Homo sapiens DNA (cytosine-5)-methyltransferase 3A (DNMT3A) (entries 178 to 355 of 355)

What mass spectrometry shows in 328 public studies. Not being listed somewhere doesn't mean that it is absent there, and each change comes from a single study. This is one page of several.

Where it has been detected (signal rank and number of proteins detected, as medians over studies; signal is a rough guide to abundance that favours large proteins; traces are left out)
choroid plexus organoids [rank 4300 of 6300 (1 study)]
dermal microvascular endothelial cells [rank 4300 of 6500 (1 study)]
22Rv1 cells [rank 4400 of 6600 (2 studies, 3700 to 5100)]
HUVEC [rank 5000 of 8500 (1 study)]
293T cells [rank 4800 of 7600 (1 study)]
293T cells (Homo sapiens with Severe acute respiratory syndrome coronavirus 2) [rank 4800 of 7600 (1 study)]
U2OS cells [rank 4900 of 8000 (3 studies, 4000 to 5300)]
SU.86.86 cells [rank 4900 of 7900 (1 study)]
iPSC-derived endothelial cells [rank 4700 of 6700 (1 study)]
HFFF-TERT fibroblasts (Homo sapiens with human cytomegalovirus) [rank 5000 of 7300 (1 study)]
mesenchymal stem cells [rank 5200 of 7500 (1 study)]
lung [rank 5900 of 9800 (2 studies, 5800 to 6000)]
NALM-6 cells [rank 5400 of 8100 (1 study)]
HCT116 cells [rank 5700 of 9000 (3 studies, 5400 to 6100)]
Flp-In 293 cells [rank 5300 of 7700 (1 study)]
iPSC-derived macrophages [rank 5900 of 9100 (1 study)]
A375 cells [rank 5600 of 8100 (3 studies, 590 to 6000)]
LS180 cells [rank 6700 of 11000 (1 study)]
PC-3 cells [rank 6300 of 9000 (1 study)]

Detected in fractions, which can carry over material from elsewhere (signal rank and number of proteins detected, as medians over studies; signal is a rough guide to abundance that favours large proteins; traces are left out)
NCCIT cells, membranes [rank 430 of 3400 (1 study)]
naive pluripotent stem cells, chromatin [rank 560 of 5600 (1 study)]
kidney organoids, extracellular matrix [rank 590 of 3500 (1 study)]
T47D cells, mitochondria [rank 460 of 2100 (1 study)]
MDA-MB-231 cells, mitochondria [rank 480 of 2100 (1 study)]
HEK293 cells, chromatin [rank 860 of 4500 (1 study)]
iPSC-derived cortical neurons, insoluble fraction [rank 940 of 3200 (1 study)]

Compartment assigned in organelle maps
nucleus [NCI-H1975 cells, NCI-H2009 cells, U2OS cells, HEK293 cells, iNeurons]
nucleus, including speckles [HCC827 cells, MCF7 cells]

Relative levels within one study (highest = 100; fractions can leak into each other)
bone cancer cell lines 100, autonomic ganglia cancer cell lines 87, endometrium cancer cell lines 85, soft tissue cancer cell lines 79, down to thyroid cancer cells 25
HCC1187 cells 100, MCF7 cells 93, LCC2 cells 88, SK-BR-3 cells 73, down to HCC1954 cells 50
CAL-51 cells 100, MCF7 cells 81, MDA-MB-157 cells 69, HCC1143 cells 58, down to T47D cells 38
HCC2157 cells 100, SUM185PE cells 86, MDA-MB-453 cells 52, HCC1599 cells 49, down to MDA-MB-231 cells 33
induced pluripotent stem cells 100, embryoid bodies 73, foreskin fibroblasts 16
induced pluripotent stem cells 100, RKO cells 19, HT-29 cells 17
embryonic stem cells 100, embryoid bodies 71, foreskin fibroblasts 36
embryonic stem cells 100, embryoid bodies 64, foreskin fibroblasts 38
Kasumi-1 cells 100, SET-2 cells 37, U-937 cells 35, THP-1 cells 34, down to UT-7 cells 10
HPB-ALL cells 100, MOLT-16 cells 68, COG-LL-355h cells 65, COG-LL-317 cells 63, down to MN-60 cells 12
TT cells 100, KYSE-270 cells 83, COR-L24 cells 71, SU.86.86 cells 50
embryonic stem cells 100, 2102Ep cells 94
HEK293T cells 100, U2OS cells 72, HCT116 cells 43, RPE1 cells 35
HuH-6 cells 100, SNU-182 cells 55, Huh7 cells 30, Hep3B cells 29, down to SNU-387 cells 1
Jurkat cells 100, MCF7 cells 60, HepG2 cells 48, LNCaP cells 32, down to A549 cells 4
Huh-6 cells 100, SNU-182 cells 55, Huh7 cells 30, Hep3B cells 29, down to PH5CH-LTm cells 1
fractions of neural stem cells: nucleus 100, whole 8, cytosol 3

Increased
EBV infection (2 days) vs uninfected — primary B cells isolated from human peripheral blood and cultured — 1.3× (n=3)
EBV infection (4 days) vs uninfected — primary B cells isolated from human peripheral blood and cultured — 1.6× (n=3)
EBV infection (7 days) vs uninfected — primary B cells isolated from human peripheral blood and cultured — 2.2× (n=3)
EBV infection (14 days) vs uninfected — primary B cells isolated from human peripheral blood and cultured — 2.4× (n=3)
EBV infection (28 days) vs uninfected — primary B cells isolated from human peripheral blood and cultured — 2.4× (n=3)
development group (neonates and infants) vs children and adults — brain microvessels isolated from post-mortem human cortex — 10× (n=10)
invasive carcinoma vs FOXJ1-negative epithelium — laser-microdissected epithelial cells from human fallopian tube lesions and high-grade serous carcinoma — 2.6× (n=6)
cPDS vs untreated — human HEK293T cells — 1.8× (n=5)
MG132 (from 2 h after infection) vs no MG132, in vaccinia virus infection at 12 h — human HFFF-TERT fibroblasts — 1.5× (n=3)
iPSC 201B7 vs parental dermal fibroblasts — human induced pluripotent stem cells 201B7 vs human dermal fibroblasts HDF1388 in culture — quantified only in iPSC (n=3)
pro-fibrotic conditions (no bFGF, higher seeding density) vs control (bFGF) — decellularized extracellular matrix deposited by iPSC-derived cardiac fibroblasts — 5.9× (n=3)
pitavastatin (24 h) vs DMSO, in BRAF-inhibitor resistant cells — human K029A melanoma cells — 1.4× (n=3)
squamous cell carcinoma vs adenocarcinoma — early-stage non-small cell lung cancer tumours — 1.6× (n=32)
large cell carcinoma vs adenocarcinoma — early-stage non-small cell lung cancer tumours — 1.4× (n=22)
large cell neuroendocrine carcinoma vs adenocarcinoma — early-stage non-small cell lung cancer tumours — 2.9× (n=10)
TA shRNA knockdown vs wild type (10 days) — human MKL-1 Merkel cell carcinoma cells — 1.5× (n=3)
DOT1L inhibitor plus EZH2 inhibitor vs DMSO — human OCI-Ly18 diffuse large B cell lymphoma cells — 2× (n=4)
5 uM brequinar (24 h) vs DMSO — human PaTu-8988T pancreatic cancer cells — 1.5× (n=3)
STAU1 knockdown vs control — human RD embryonal rhabdomyosarcoma cells — 2× (n=3)
prostratin vs untreated — human U1 promonocytic cells latently infected with HIV-1 — 1.7× (n=3)
DON plus prostratin vs untreated — human U1 promonocytic cells latently infected with HIV-1 — 1.3× (n=3)
prostratin vs untreated — human U937 promonocytic cells — 1.3× (n=3)

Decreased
hESC-macrophage engraftment vs no macrophages, day 3 — engineered cardiac microtissues from human embryonic stem cell-derived cardiomyocytes and fibroblasts — 1.7× (n=7)
day 25 vs day 0 of differentiation — human cerebral organoids derived from stem cells — 1.6× (n=4)
day 43 vs day 0 of differentiation — human cerebral organoids derived from stem cells — 2.4× (n=4)
day 70 vs day 0 of differentiation — human cerebral organoids derived from stem cells — 2.8× (n=4)
day 120 vs day 0 of differentiation — human cerebral organoids derived from stem cells — 3× (n=4)
cortical organoids (IDMA medium) vs undifferentiated iPSCs — 10-week cortical organoids differentiated from human induced pluripotent stem cells vs human induced pluripotent stem cells (UCLiOO017-A-1 line) — 24× (n=3)
cortical organoids (BrainPhys medium) vs undifferentiated iPSCs — 10-week cortical organoids differentiated from human induced pluripotent stem cells vs human induced pluripotent stem cells (UCLiOO017-A-1 line) — 11× (n=3)
embryoid bodies vs iPSCs — embryoid bodies differentiated from human hi12 iPSCs vs human hi12 induced pluripotent stem cells — 1.4× (n=3)
embryoid body differentiation vs undifferentiated stem cells — embryoid bodies differentiated from human H9 embryonic stem cells vs human H9 embryonic stem cells — 1.4× (n=3)
embryoid body differentiation vs undifferentiated stem cells — embryoid bodies differentiated from human HS980 embryonic stem cells vs human HS980 embryonic stem cells — 1.6× (n=3)
doxycycline-induced EWSR1-FLI1 knockdown vs untreated — human EW-7 Ewing sarcoma cells with doxycycline-inducible EWSR1-FLI1 shRNA — 1.7× (n=3)
5 µM FRB44 vs untreated — patient-derived GNS166 glioma stem cells cultured as adherent neural stem cell cultures — 2.1× (n=4)
5 µM FRB56 vs untreated — patient-derived GNS166 glioma stem cells cultured as adherent neural stem cell cultures — 2.7× (n=4)
gefitinib-resistant HCC827/GR vs parental HCC827 — human HCC827 lung adenocarcinoma cells — 30× (n=3)
auxin-induced UPF1 depletion (24 h) vs DMSO — human HCT116 cells with auxin-inducible degron-tagged UPF1 — 1.6× (n=4)
hypoxia (1% O2, 1 week) vs normoxia (21% O2) — human HEK293 wild-type cells — 1.7× (n=3)
MG132 vs DMSO in cysteine-free medium — human HEK293T cells — 1.8× (n=4)
14 days on 2D polystyrene vs day 0 — CD34-positive hematopoietic stem cells from mobilized peripheral blood of healthy donors, expanded in vitro — 1.7× (n=4)
14 days on 3D PDMS scaffolds vs day 0 — CD34-positive hematopoietic stem cells from mobilized peripheral blood of healthy donors, expanded in vitro — 1.6× (n=4)
Torin2 (24 h) vs DMSO — human HMC3 microglial cells — 1.5× (n=3)
Inflachromene (5 days) vs untreated — proliferative early-passage human IMR90 lung fibroblasts — 2.8× (n=3)
replicative senescence vs proliferative cells — human IMR90 lung fibroblasts — 1.8× (n=4)
differentiation time point 10 vs time point 1 — human iPSC-derived NGN2-induced glutamatergic neurons — 2.7× (n=2)
day 1 vs day 0 of neuronal differentiation — H9 human embryonic stem cells differentiating into induced neurons by NGN2 induction — 1.8× (n=2)
day 2 vs day 0 of neuronal differentiation — H9 human embryonic stem cells differentiating into induced neurons by NGN2 induction — 2× (n=2)
day 4 vs day 0 of neuronal differentiation — H9 human embryonic stem cells differentiating into induced neurons by NGN2 induction — 1.9× (n=2)
day 6 vs day 0 of neuronal differentiation — H9 human embryonic stem cells differentiating into induced neurons by NGN2 induction — 2.5× (n=2); this study has 3 more such comparisons
day 7 of neuronal induction vs undifferentiated iPSCs — human iPSC-derived cells carrying doxycycline-inducible NGN2, cultured feeder-free — 3.7× (n=3)
day 14 of neuronal induction vs undifferentiated iPSCs — human iPSC-derived cells carrying doxycycline-inducible NGN2, cultured feeder-free — 3.9× (n=3)
day 60 vs day 5 of maturation, cTnC D65A mutant — human iPSC-derived cardiomyocytes — 3.7× (n=3)
HTT antisense oligonucleotide vs non-targeting control antisense oligonucleotide — human iPSC-derived cortical neurons — 6.6× (n=5)
iPSC-derived endothelial cells (day 21) vs undifferentiated iPSCs — human iPSC-derived endothelial cells vs human induced pluripotent stem cells — 45× (n=3)
day 17 of differentiation vs day 0 — human induced pluripotent stem cells differentiated into keratinocytes in culture — 3.6× (n=5)
day 3 of neuronal differentiation vs undifferentiated iPSCs — human KOLF2.1J iPSCs differentiated into neurons in culture — 7.2× (n=5)
day 7 of neuronal differentiation vs undifferentiated iPSCs — human KOLF2.1J iPSCs differentiated into neurons in culture — 11× (n=5)
day 10 of neuronal differentiation vs undifferentiated iPSCs — human KOLF2.1J iPSCs differentiated into neurons in culture — 9.8× (n=5)
day 14 of neuronal differentiation vs undifferentiated iPSCs — human KOLF2.1J iPSCs differentiated into neurons in culture — 13× (n=5); this study has 2 more such comparisons
day 4 of differentiation vs day 0 iPSCs — human Ff-I01 iPSCs differentiated into hepatocyte-like cells in 2D culture — 1.5× (n=2)
day 13 of differentiation vs day 0 iPSCs — human Ff-I01 iPSCs differentiated into hepatocyte-like cells in 2D culture — 1.8× (n=3)
day 17 of differentiation vs day 0 iPSCs — human Ff-I01 iPSCs differentiated into hepatocyte-like cells in 2D culture — 3.7× (n=2)
day 21 of differentiation vs day 0 iPSCs — human Ff-I01 iPSCs differentiated into hepatocyte-like cells in 2D culture — 4.9× (n=3)
erdafitinib-resistant vs parental — human JMSU1 bladder cancer cells — 1.9× (n=3)
chronic BRAF-inhibitor resistant vs parental, both DMSO-treated — human K029A melanoma cells — 6.2× (n=3)
pitavastatin plus GGPP vs pitavastatin alone, in BRAF-inhibitor resistant cells — human K029A melanoma cells — 1.4× (n=3)
MALAT1 knockdown vs negative control — human LM3 hepatocellular carcinoma cells — quantified only in control (n=3)
10 nM R1881 vs ethanol vehicle — human LNCaP cells grown in charcoal-stripped serum medium — 2× (n=3)
STARD7 shRNA knockdown vs control shRNA — human MCF7 breast cancer cells — 1.6× (n=3)
palbociclib (7 days) vs DMSO, serum-free medium for the last 24 h — human MDA-MB-231 breast cancer cells — 1.4× (n=3)
radioresistant vs parental (radiosensitive) — human MDA-MB-231 triple-negative breast cancer cells — 2.2× (n=3)
E14 (1 µM, 18 h) vs DMSO — human MM.1S multiple myeloma cells — 1.7× (n=4)
M1 polarization (LPS + IFN-gamma) vs M2 polarization (IL-4 + IL-13) — in vitro polarized macrophages derived from blood monocytes of healthy donors — 3.9× (n=3)
day 21 neural stem cells vs day 0 iPSCs — 3D neural stem cell spheroids derived from human SBAD2 iPSCs by neural induction vs human SBAD2 induced pluripotent stem cells — 6.7× (n=5)
day 120 vs day 40 in hSYN1::dTomato+ neurons — hSYN1::dTomato-positive cells FACS-sorted from telencephalic organoids grown from human H9 dual reporter stem cells — 1.9× (n=3)
doxycycline-induced CDS2 knockout vs DMSO vehicle — human OMM2.5 uveal melanoma cells expressing Cas9 with a doxycycline-inducible CDS2 sgRNA — 1.5× (n=3)
JWJ-01-306 (5 days) vs DMSO — human pancreatic ductal adenocarcinoma cells — 1.7× (n=3)
day 59 duct-like organoids vs day 13 pancreatic progenitors — pancreatic cells differentiated in vitro from human embryonic stem cell line HUES8 — 2.1× (n=3)
12 h after enzymatic dissociation vs undissociated monolayer — human induced pluripotent stem cell-derived retinal pigment epithelium monolayers — 1.5× (n=3)
48 h after enzymatic dissociation vs undissociated monolayer — human induced pluripotent stem cell-derived retinal pigment epithelium monolayers — 1.9× (n=3)
differentiation for 10 days vs undifferentiated, wild type — human SH-SY5Y neuroblastoma cells — 2.2× (n=3)
8 days vs 0 min of differentiation — human pluripotent stem cells differentiating into cerebral organoids — 1.4× (n=4)
day 60 vs day 40 — intact dorsal forebrain-enriched telencephalic organoids grown from human H9 embryonic stem cells — 1.5× (n=3)
2% DMSO vs N2B27 medium without DMSO — human naive pluripotent stem cells differentiated in 2D culture toward trophectoderm — 2.1×
temozolomide for 6 days vs untreated — human U251 glioblastoma cells under continuous temozolomide treatment — 1.5× (n=5)
temozolomide for 10 days vs untreated — human U251 glioblastoma cells under continuous temozolomide treatment — 1.7× (n=5)
temozolomide for 21 days vs untreated — human U251 glioblastoma cells under continuous temozolomide treatment — 1.7× (n=5)
39 °C vs 37 °C in non-silencing control cells — human U-2 OS osteosarcoma cells — quantified only in control 37 °C (n=4)
reconditioning with whole blood vs decellularized — tissue-engineered human veins — 1.4× (n=15)
etoposide-resistant WERI-ETOR vs parental WERI-RB1 — human WERI-RB1 retinoblastoma cells — 3.1× (n=5)

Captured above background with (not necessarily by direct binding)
GFP-ELOF1 pull-down vs GFP alone, untreated — GFP pull-downs from chromatin-enriched fractions of human cells — 2.2× (n=4)
GFP-ELOF1 pull-down vs GFP alone, after UV — GFP pull-downs from chromatin-enriched fractions of human cells — 3.4× (n=4)
mutant GFP-ELOF1 pull-down vs GFP alone, untreated — GFP pull-downs from chromatin-enriched fractions of human cells — 2.6× (n=4)
mutant GFP-ELOF1 pull-down vs GFP alone, after UV — GFP pull-downs from chromatin-enriched fractions of human cells — 4.5× (n=4)
PLK1-3HA pull-down vs control pull-down — anti-HA pull-downs from human cultured cells arrested in mitosis with nocodazole and treated with BI-2536 — quantified only in PLK1-3HA (n=6)
anti-FLAG (FLAG-TCF7L1) pull-down vs IgG control — chromatin immunoprecipitates from doxycycline-induced human H9-TCF7L1 embryonic stem cells — 5.6× (n=3)
APEX2-lamin A fusion vs free APEX2 — streptavidin pull-downs of biotinylated proteins from live human HEK293T cells expressing APEX2 constructs — 2.1× (n=4)
VPS72 antibody IP vs GFP antibody IP — native mononucleosome chromatin immunoprecipitates from human HEK293T cells — quantified only in VPS72 IP (n=2)
MFN2 pull-down vs IgG control pull-down, in wild-type cells — anti-MFN2 immunoprecipitations from human MShef11 embryonic stem cells vs anti-IgG control immunoprecipitations from human MShef11 embryonic stem cells — 2.3× (n=3)
GFP-PARP2 pull-down vs GFP alone, both UV-C irradiated — anti-GFP pull-downs from human U2OS (FRT) cells expressing GFP-tagged proteins — quantified only in PARP2, UV (n=4)
YFP-PML pull-down vs wild-type control pull-down, both treated with 1 uM arsenic for 2 h — anti-GFP nanobody pull-downs from nuclear extracts of human U2OS cells — 3.6× (n=4)
H3K9me3-targeted ProtA-Turbo vs IgG-targeted control — streptavidin pull-downs after antibody-targeted ProtA-Turbo biotinylation in human U937 cells — 9.8× (n=3)

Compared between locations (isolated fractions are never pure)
embryonal carcinoma cells vs foreskin fibroblasts — Homo sapiens — quantified only in EC cells (n=3)
nucleus vs cytosol, resting cells — Homo sapiens CD4+ T cells — 1.5× higher (n=3)
embryonic stem cells vs foreskin fibroblasts — Homo sapiens — quantified only in hESCs (n=3)
fibroblasts vs embryonic stem cells — Homo sapiens — 8.3× lower (n=3)
fibroblasts vs iPSCs — Homo sapiens — 5.9× lower (n=3)
foreskin fibroblasts vs H9 embryonic stem cells — Homo sapiens — 2.8× lower (n=3)
foreskin fibroblasts vs HS980 embryonic stem cells — Homo sapiens — 2.7× lower (n=3)
nuclear fraction vs cytoplasmic fraction — Homo sapiens HEK293F cells — quantified only in nucleus input (n=4)
microsomes vs cell lysate — human HEK293T cells expressing cleavable epitope-tagged SEC61b — 2.6× lower (n=3)
HepG2 cells vs PH5CH hepatocytes — Homo sapiens — 6.5× higher (n=3)
HT-29 cells vs iPSCs — Homo sapiens — 5.9× lower (n=3)
HUVECs vs iPSCs — Homo sapiens — 200× lower (n=3)
hiPS cells vs HEK293 cells, both carrying inducible KRAB-dCas9 — Homo sapiens — 18× higher (n=3)
neurites vs somata, wild-type ZNF804A — Homo sapiens iPSC-derived cortical neurons — 3.5× lower (n=5)
nucleus vs whole cell input — human neural stem cells — 8.8× higher (n=4)
nucleus vs cytosol — human neural stem cells — 26× higher (n=4)
hSYN1::dTomato+ neurons vs SOX2::EGFP+ progenitors at day 60 — Homo sapiens — 1.3× lower (n=3)
RKO cells vs iPSCs — Homo sapiens — 5.2× lower (n=3)

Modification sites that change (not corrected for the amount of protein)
S105 phosphorylation (Q9Y6K1): 10% serum (10 min) vs untreated — human DLD-1 cells — 2.5× lower (n=4)
S105 phosphorylation (Q9Y6K1): 10% serum (10 min) vs untreated — human ML-1 cells — 2.1× lower (n=4)
S105 phosphorylation (Q9Y6K1): cisplatin for 24 h vs untreated, V5 control cells — human OVCAR5 ovarian cancer cells — 5.4× higher (n=4)
S105 phosphorylation (Q9Y6K1): DYRK1A(WT)-SFB overexpression vs parental — human RPE-1 retinal pigment epithelial cells — 1.3× higher (n=4)
S105 phosphorylation (Q9Y6K1): kinase-dead DYRK1A(K188R)-SFB vs wild-type DYRK1A-SFB overexpression — human RPE-1 retinal pigment epithelial cells — 1.5× lower (n=4)
S105 phosphorylation (Q9Y6K1): 4 days vs 0 min of differentiation — human pluripotent stem cells differentiating into cerebral organoids — 2.4× lower (n=4)
S105 phosphorylation (Q9Y6K1): 8 days vs 0 min of differentiation — human pluripotent stem cells differentiating into cerebral organoids — 1.7× lower (n=4)
S105 phosphorylation (Q9Y6K1): 10 µM L41 (72 h) vs untreated — human U251 glioblastoma cells — 1.7× higher (n=4)
S255 phosphorylation (Q9Y6K1): hypoxia and glucose deprivation vs normoxia and glucose-replete — human 5637 bladder cancer cells — quantified only in 5637 normoxia (n=3)
S255 phosphorylation (Q9Y6K1): 10% serum (10 min) vs untreated — human BT-474 cells — 120× higher (n=4)
S255 phosphorylation (Q9Y6K1): cisplatin for 24 h vs untreated, V5-CT45 cells — human OVCAR5 ovarian cancer cells — 1.7× higher (n=4)
S77 phosphorylation (Q9Y6K1): SCF (8 min) vs untreated — human skin-derived mast cells cultured from skin — quantified only in SCF 8 min (n=3)
S894 phosphorylation (Q9Y6K1): 10% serum (10 min) vs untreated — human ML-1 cells — 6.8× higher (n=4)